Chaetomium thermophilum Splicing factor U2AF subunit (CTHT_0003520)

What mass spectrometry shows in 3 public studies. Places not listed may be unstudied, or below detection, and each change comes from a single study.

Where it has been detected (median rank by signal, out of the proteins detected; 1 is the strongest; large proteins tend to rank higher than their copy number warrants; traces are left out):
• cultured cells — rank 2000 of 5000 (1 study)
• mycelium — rank 2100 of 3700 (1 study)

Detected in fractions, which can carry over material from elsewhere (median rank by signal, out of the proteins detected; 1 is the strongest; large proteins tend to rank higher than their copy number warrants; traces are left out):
• cultured cells, high-molecular-weight SEC fractions — rank 480 of 3000 (1 study)